Sus scrofa XP_005673383.1 (drebrin-like protein isoform X2)

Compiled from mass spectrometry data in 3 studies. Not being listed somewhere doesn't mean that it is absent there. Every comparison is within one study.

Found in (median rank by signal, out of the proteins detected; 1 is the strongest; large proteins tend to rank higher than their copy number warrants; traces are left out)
muscle satellite cells | no. 840 of 2700 (1 study)
heart | no. 1100 of 1700 (1 study)
skeletal muscle | no. 1200 of 2100 (1 study)